## Fibronectin type III domain-containing protein 10 (Fndc10) in Rattus norvegicus [D4A2Q0]

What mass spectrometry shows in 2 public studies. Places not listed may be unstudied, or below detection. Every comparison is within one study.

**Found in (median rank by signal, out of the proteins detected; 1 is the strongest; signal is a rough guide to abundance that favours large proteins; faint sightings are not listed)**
- right atrium: #1600 of 5700 (1 study)
- left ventricle: #1600 of 5400 (1 study)
- left atrium: #1700 of 5600 (1 study)
- right ventricle: #1900 of 5300 (1 study)
- spinal cord: #4200 of 7100 (1 study)